Gossypium hirsutum LOC107902047 Calmodulin-7

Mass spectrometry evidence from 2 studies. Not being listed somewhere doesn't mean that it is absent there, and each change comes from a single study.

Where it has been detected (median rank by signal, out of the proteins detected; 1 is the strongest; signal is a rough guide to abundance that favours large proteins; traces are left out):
pollen [rank 130 of 810 (1 study)]
leaf [rank 250 of 3000 (1 study)]
anther [rank 330 of 3100 (1 study)]
pollen, binucleate microspore stage [rank 510 of 4500 (1 study)]
mature pollen [rank 520 of 4400 (1 study)]
pollen, tetrad stage [rank 830 of 4400 (1 study)]
pollen, uninucleate microspore stage [rank 830 of 4400 (1 study)]